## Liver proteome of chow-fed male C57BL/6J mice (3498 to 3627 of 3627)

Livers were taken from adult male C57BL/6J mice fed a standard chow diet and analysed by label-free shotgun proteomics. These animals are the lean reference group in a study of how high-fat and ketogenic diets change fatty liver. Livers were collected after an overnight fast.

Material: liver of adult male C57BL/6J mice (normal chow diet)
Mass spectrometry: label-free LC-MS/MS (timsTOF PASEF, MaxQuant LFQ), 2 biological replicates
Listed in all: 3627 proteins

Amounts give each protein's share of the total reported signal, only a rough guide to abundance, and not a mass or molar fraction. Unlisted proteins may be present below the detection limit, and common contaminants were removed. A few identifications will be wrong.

| Symbol | Description | Abundance (ppm) |
| --- | --- | --- |
| Stradb | STE20-related kinase adapter protein beta | 1.5 |
| Itfg1 | T-cell immunomodulatory protein | 1.5 |
| Tcea3 | Transcription elongation factor A protein 3 | 1.5 |
| Lnpep | Leucyl-cystinyl aminopeptidase | 1.5 |
| Lztfl1 | Leucine zipper transcription factor-like protein 1 | 1.5 |
| Fgl1 | Fibrinogen-like protein 1 | 1.4 |
| Fam3c | Protein FAM3C | 1.4 |
| Jpt2 | Jupiter microtubule associated homolog 2 | 1.4 |
| Pin1 | Peptidyl-prolyl cis-trans isomerase NIMA-interacting 1 | 1.4 |
| Rabac1 | Prenylated Rab acceptor protein 1 | 1.4 |
| Myh6 | Myosin-6 | 1.4 |
| Use1 | Vesicle transport protein USE1 | 1.4 |
| Unc119b | Protein unc-119 homolog B | 1.4 |
| Parl | Presenilin-associated rhomboid-like protein, mitochondrial | 1.4 |
| Cnot3 | CCR4-NOT transcription complex subunit 3 | 1.4 |
| Poldip3 | Polymerase delta-interacting protein 3 | 1.4 |
| Pawr | PRKC apoptosis WT1 regulator protein | 1.4 |
| Hip1 | Huntingtin-interacting protein 1 | 1.4 |
| Daam1 | Disheveled-associated activator of morphogenesis 1 | 1.4 |
| Pfkp | ATP-dependent 6-phosphofructokinase, platelet type | 1.4 |
| Dnajc25 | DnaJ homolog subfamily C member 25 | 1.4 |
| Micu2 | Calcium uptake protein 2, mitochondrial | 1.4 |
| Ifitm2 | Interferon-induced transmembrane protein 2 | 1.3 |
| Twf2 | Twinfilin-2 | 1.3 |
| Sar1a | Small COPII coat GTPase SAR1A | 1.3 |
| Pelp1 | Proline-, glutamic acid- and leucine-rich protein 1 | 1.3 |
| Eepd1 | Endonuclease/exonuclease/phosphatase family domain-containing protein 1 | 1.3 |
| Retreg2 | Reticulophagy regulator 2 | 1.3 |
| Rcn3 | Reticulocalbin-3 | 1.3 |
| Diaph2 | Protein diaphanous homolog 2 | 1.3 |
| Tbc1d13 | TBC1 domain family member 13 | 1.3 |
| Akt1 | RAC-alpha serine/threonine-protein kinase | 1.2 |
| Cybb | NADPH oxidase 2 | 1.2 |
| Abhd5 | 1-acylglycerol-3-phosphate O-acyltransferase ABHD5 | 1.2 |
| Mtfr1 | Mitochondrial fission regulator 1 | 1.2 |
| Gtpbp4 | GTP-binding protein 4 | 1.2 |
| Pakap | PALM2-AKAP2 fusion protein | 1.2 |
| Qrsl1 | Glutamyl-tRNA(Gln) amidotransferase subunit A, mitochondrial | 1.2 |
| Ankrd17 | Ankyrin repeat domain-containing protein 17 | 1.2 |
| Ifit3 | Interferon-induced protein with tetratricopeptide repeats 3 | 1.2 |
| Chn2 | Beta-chimaerin | 1.2 |
| Herpud1 | Homocysteine-responsive endoplasmic reticulum-resident ubiquitin-like domain member 1 protein | 1.2 |
| Guf1 | Translation factor Guf1, mitochondrial | 1.2 |
| Pofut1 | GDP-fucose protein O-fucosyltransferase 1 | 1.2 |
| Vps4a | Vacuolar protein sorting-associated protein 4A | 1.2 |
| Pnlip | Pancreatic triacylglycerol lipase | 1.1 |
| Map3k5 | Mitogen-activated protein kinase kinase kinase 5 | 1.1 |
| Alkbh3 | Alpha-ketoglutarate-dependent dioxygenase alkB homolog 3 | 1.1 |
| B3gat3 | Galactosylgalactosylxylosylprotein 3-beta-glucuronosyltransferase 3 | 1.1 |
| Nsun4 | 5-cytosine rRNA methyltransferase NSUN4 | 1.1 |
| Cd302 | CD302 antigen | 1.1 |
| Ppp1r12c | Protein phosphatase 1 regulatory subunit 12C | 1.1 |
| Rock2 | Rho-associated protein kinase 2 | 1.1 |
| Heatr5b | HEAT repeat-containing protein 5B | 1.1 |
| Lsg1 | Large subunit GTPase 1 homolog | 1.1 |
| Adck1 | AarF domain-containing protein kinase 1 | 1.1 |
| Gmfg | Glia maturation factor gamma | 1.1 |
| H2-Ab1 | H-2 class II histocompatibility antigen, A beta chain | 1.1 |
| Wdr41 | WD repeat-containing protein 41 | 1.1 |
| Naa35 | N-alpha-acetyltransferase 35, NatC auxiliary subunit | 1.1 |
| Srd5a3 | Polyprenal reductase | 1 |
| Ube2j1 | Ubiquitin-conjugating enzyme E2 J1 | 1 |
| Uqcc5 | Ubiquinol-cytochrome c reductase complex assembly factor 5 | 1 |
| Smpd4 | Sphingomyelin phosphodiesterase 4 | 1 |
| Limd1 | LIM domain-containing protein 1 | 1 |
| Marchf6 | E3 ubiquitin-protein ligase MARCHF6 | 1 |
| F12 | Coagulation factor XII | 1 |
| Cyp17a1 | Steroid 17-alpha-hydroxylase/17,20 lyase | 1 |
| Rad21 | Double-strand-break repair protein rad21 homolog | 1 |
| S100a11 | Protein S100-A11 | 1 |
| Cbx5 | Chromobox protein homolog 5 | 1 |
| Exoc1 | Exocyst complex component 1 | 1 |
| Poglut3 | Protein O-glucosyltransferase 3 | 1 |
| Tars3 | Threonine--tRNA ligase 2, cytoplasmic | 0.99 |
| Fxr2 | RNA-binding protein FXR2 | 0.98 |
| Trit1 | tRNA dimethylallyltransferase | 0.98 |
| Parn | Poly(A)-specific ribonuclease PARN | 0.97 |
| Tfrc | Transferrin receptor protein 1 | 0.96 |
| Akap8l | A-kinase anchor protein 8-like | 0.96 |
| Glrx2 | Glutaredoxin-2, mitochondrial | 0.96 |
| Lifr | Leukemia inhibitory factor receptor | 0.95 |
| Pigs | GPI-anchor transamidase component PIGS | 0.94 |
| Itgb5 | Integrin beta-5 | 0.93 |
| Ctu2 | Cytoplasmic tRNA 2-thiolation protein 2 | 0.91 |
| Slc39a4 | Zinc transporter ZIP4 | 0.89 |
| Mcrip1 | Mapk-regulated corepressor-interacting protein 1 | 0.88 |
| Isca1 | Iron-sulfur cluster assembly 1 homolog, mitochondrial | 0.88 |
| Cmtr1 | Cap-specific mRNA (nucleoside-2'-O-)-methyltransferase 1 | 0.88 |
| Smug1 | Single-strand selective monofunctional uracil DNA glycosylase | 0.87 |
| Cfdp1 | Craniofacial development protein 1 | 0.87 |
| Ralbp1 | RalA-binding protein 1 | 0.86 |
| Wdr73 | Integrator complex assembly factor WDR73 | 0.85 |
| Tsc2 | Tuberin | 0.85 |
| Stk16 | Serine/threonine-protein kinase 16 | 0.84 |
| Rnf214 | RING finger protein 214 | 0.84 |
| Zc3hc1 | Zinc finger C3HC-type protein 1 | 0.84 |
| Cwc22 | Pre-mRNA-splicing factor CWC22 homolog | 0.84 |
| Arhgap12 | Rho GTPase-activating protein 12 | 0.82 |
| Tlcd1 | TLC domain-containing protein 1 | 0.79 |
| Cdk2 | Cyclin-dependent kinase 2 | 0.78 |
| Lama5 | Laminin subunit alpha-5 | 0.77 |
| Ggt5 | Glutathione hydrolase 5 proenzyme | 0.77 |
| Mark2/Mark1 | Serine/threonine-protein kinase MARK2 | 0.76 |
| Camsap3 | Calmodulin-regulated spectrin-associated protein 3 | 0.74 |
| Gvin1 | Interferon-induced very large GTPase 1 | 0.72 |
| Gsk3a | Glycogen synthase kinase-3 alpha | 0.72 |
| Larp7 | La-related protein 7 | 0.7 |
| Pten | Phosphatidylinositol 3,4,5-trisphosphate 3-phosphatase and dual-specificity protein phosphatase PTEN | 0.7 |
| Vps51 | Vacuolar protein sorting-associated protein 51 homolog | 0.68 |
| Ghdc | GH3 domain-containing protein | 0.68 |
| Plekha7 | Pleckstrin homology domain-containing family A member 7 | 0.67 |
| Zcchc8 | Zinc finger CCHC domain-containing protein 8 | 0.67 |
| Sin3a | Paired amphipathic helix protein Sin3a | 0.66 |
| Proz | Vitamin K-dependent protein Z | 0.66 |
| Glt1d1 | Glycosyltransferase 1 domain-containing protein 1 | 0.64 |
| Tcof1 | Treacle protein | 0.63 |
| Aqr | RNA helicase aquarius | 0.63 |
| Skt | Sickle tail protein | 0.62 |
| Cggbp1 | CGG triplet repeat-binding protein 1 | 0.61 |
| Cwc27 | Spliceosome-associated protein CWC27 homolog | 0.58 |
| Edem3 | ER degradation-enhancing alpha-mannosidase-like protein 3 | 0.58 |
| Klhdc4 | Kelch domain-containing protein 4 | 0.58 |
| Slc16a7 | Monocarboxylate transporter 2 | 0.52 |
| Tubgcp2 | Gamma-tubulin complex component 2 | 0.51 |
| Tbl1x | F-box-like/WD repeat-containing protein TBL1X | 0.51 |
| Dbr1 | Lariat debranching enzyme | 0.44 |
| Akap13 | A-kinase anchor protein 13 | 0.44 |
| Rtf2 | Replication termination factor 2 | 0.42 |
| Mcmbp | Mini-chromosome maintenance complex-binding protein | 0.18 |
| Adam9 | Disintegrin and metalloproteinase domain-containing protein 9 | 0.18 |